# Proteins in artificially desiccated domestic pig cerebral cortex

Cerebral cortex from domestic pig brains was dried at 37 °C for weeks to months to mimic the degradation seen in mummified, forensic or archaeological soft tissue. Pieces of the same samples were extracted either with standard single-molecule protocols or with an integrated protocol that recovers DNA, proteins, lipids and metabolites from one piece, and the protein fraction was analysed by shotgun mass spectrometry. Both extraction routes are combined here to show which proteins survive this kind of degradation.

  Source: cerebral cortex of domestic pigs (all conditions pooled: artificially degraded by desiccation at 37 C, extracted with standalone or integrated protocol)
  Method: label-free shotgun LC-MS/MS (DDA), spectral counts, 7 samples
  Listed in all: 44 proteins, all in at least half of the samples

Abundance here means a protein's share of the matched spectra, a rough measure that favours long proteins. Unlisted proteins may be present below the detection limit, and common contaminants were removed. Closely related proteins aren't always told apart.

  TUBB4B (Tubulin beta 4B class IVb) [A0A287A217] [8.6%]
  SPTAN1 (Spectrin alpha, non-erythrocytic 1) [A0A286ZXS0] [5.1%]
  DPYSL2 (Dihydropyrimidinase-related protein 2) [A0A287BQR7] [4.6%]
  CNP (2',3'-cyclic-nucleotide 3'-phosphodiesterase) [A0A287A9L8] [3.5%]
  UCHL1 (Ubiquitin carboxyl-terminal hydrolase isozyme L1) [Q6SEG5] [3.4%]
  TUBB3 (Tubulin beta 3 class III) [A0A5G2QVL6] [3.1%]
  SYN1 (Synapsin-1) [B7TY10] [3%]
  ATP1A3 (Sodium/potassium-transporting ATPase subunit alpha) [A0A286ZRK2] [2.9%]
  ACTB (Actin, cytoplasmic 1) [Q6QAQ1] [2.8%]
  P02554 (Tubulin beta chain) [2.6%]
  TUBA1A/TUBA1B (Tubulin alpha-1A chain) [P02550] [2.5%]
  STXBP1 (Syntaxin-binding protein 1) [A0A286ZZB2] [2.3%]
  PKM (Pyruvate kinase) [A0A286ZI36] [2.3%]
  GOT1 (Aspartate aminotransferase, cytoplasmic) [P00503] [2%]
  THY1 (Thy-1 membrane glycoprotein) [A0A287B2P9] [1.6%]
  PPIA (Peptidyl-prolyl cis-trans isomerase A) [P62936] [1.6%]
  SPTBN1 (Spectrin beta chain) [A0A286ZNC7] [1.6%]
  ATP5F1B (ATP synthase subunit beta) [F1SLA0] [1.6%]
  YWHAB (Tyrosine 3-monooxygenase/tryptophan 5-monooxygenase activation protein beta) [A0A287BPX7] [1.6%]
  DYNC1H1 (Cytoplasmic dynein 1 heavy chain 1) [A0A287B9W3] [1.5%]
  TPI1 (Triosephosphate isomerase) [Q29371] [1.5%]
  UQCRC2 (Ubiquinol-cytochrome c reductase core protein 2) [A0A5G2REY8] [1.5%]
  ATP1A1 (Sodium/potassium-transporting ATPase subunit alpha-1) [P05024] [1.4%]
  GOT2 (Aspartate aminotransferase, mitochondrial) [P00506] [1.3%]
  NEFL (Neurofilament light polypeptide) [P02547] [1.3%]
  SLC1A3 (Amino acid transporter) [A0A8W4F8R6] [1.2%]
  PTPRZ1 (protein-tyrosine-phosphatase) [A0A287BQK7] [1.2%]
  GDI1 (Rab GDP dissociation inhibitor) [A0A287B4U1] [1.2%]
  CD81 (CD81 molecule) [A0A286ZTI5] [1.1%]
  ATP1A2 (Sodium/potassium-transporting ATPase subunit alpha-2) [D2WKD8] [1%]
  GNB1 (G protein subunit beta 1) [A0A287AW90] [0.93%]
  CKB (Creatine kinase B-type) [Q29594] [0.89%]
  LDHB (L-lactate dehydrogenase B chain) [P00336] [0.88%]
  PRDX2 (Peroxiredoxin-2) [P52552] [0.86%]
  SYT1 (Synaptotagmin) [F1RYK1] [0.76%]
  GNAO1 (Guanine nucleotide-binding protein G(o) subunit alpha) [A0A287A9G3] [0.72%]
  VAMP2 (Vesicle-associated membrane protein 2) [A0A286ZY50] [0.72%]
  INA (Alpha-internexin) [F1S847] [0.69%]
  GDI2 (Rab GDP dissociation inhibitor beta) [Q6Q7J2] [0.69%]
  TUBB (Tubulin beta chain) [Q767L7] [0.64%]
  CRYM (Ketimine reductase mu-crystallin) [A0A5G2R560] [0.64%]
  YWHAQ (14-3-3 protein theta) [A0A5G2QZA1] [0.63%]
  CYC1 (Cytochrome c1) [A0A287AZF9] [0.62%]
  ALDOA (Fructose-bisphosphate aldolase) [A0A286ZYX8] [0.6%]

The list is dominated by abundant brain proteins. Cytoskeletal proteins lead it (beta tubulins, non-erythrocytic spectrin), and it also includes alpha tubulin, neurofilament light chain and alpha-internexin, presynaptic proteins such as synapsin-1, syntaxin-binding protein 1, synaptotagmin and VAMP2, and widespread metabolic enzymes. The myelin enzyme CNP and the neuron-specific Na+/K+-ATPase alpha-3 subunit rank near the top and the astrocyte glutamate transporter SLC1A3 further down, which reflects the mix of cell types in cortex. Values are each protein's share of spectral counts, not absolute amounts, and the seven replicates are extracts from only four pigs processed with two protocols.